Title: phospholipase D (Os08g0401800), Oryza sativa

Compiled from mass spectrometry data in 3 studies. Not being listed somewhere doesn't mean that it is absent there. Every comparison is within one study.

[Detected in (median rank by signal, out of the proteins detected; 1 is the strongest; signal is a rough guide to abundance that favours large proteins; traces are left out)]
  shoot (Oryza sativa with Rhizoctonia solani)	no. 1200 of 4300 (1 study)
  shoot	no. 1200 of 4300 (1 study)
  leaf	no. 3100 of 6800 (2 studies, 1400 to 4800)

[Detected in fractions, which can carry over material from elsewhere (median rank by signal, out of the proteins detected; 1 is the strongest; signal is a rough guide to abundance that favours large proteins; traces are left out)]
  shoot, extracellular vesicles	no. 750 of 3900 (1 study)
  shoot, extracellular vesicles (Oryza sativa with Rhizoctonia solani)	no. 980 of 3300 (1 study)